# Bordetella pertussis groEL Chaperonin GroEL

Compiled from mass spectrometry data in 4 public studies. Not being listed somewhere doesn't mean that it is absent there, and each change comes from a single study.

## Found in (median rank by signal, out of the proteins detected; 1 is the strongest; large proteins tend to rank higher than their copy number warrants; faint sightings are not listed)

• cultured cells | #1 of 1500 (4 studies, 1 to 32)

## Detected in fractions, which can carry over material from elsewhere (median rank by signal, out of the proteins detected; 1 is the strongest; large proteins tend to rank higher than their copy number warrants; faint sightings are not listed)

• cultured cells, culture medium | #5 of 710 (1 study)

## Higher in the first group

• 50 mM MgSO4 modulating conditions vs non-modulating conditions, in wild type [Bordetella pertussis Tohama I cells grown in Stainer-Scholte medium]: 2× (n=5)

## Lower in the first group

• JN1 rplN 5'-UTR mutant vs wild type [TCA-precipitated culture supernatant of Bordetella pertussis Tohama I grown in Stainer-Scholte medium]: 1.5× (n=3)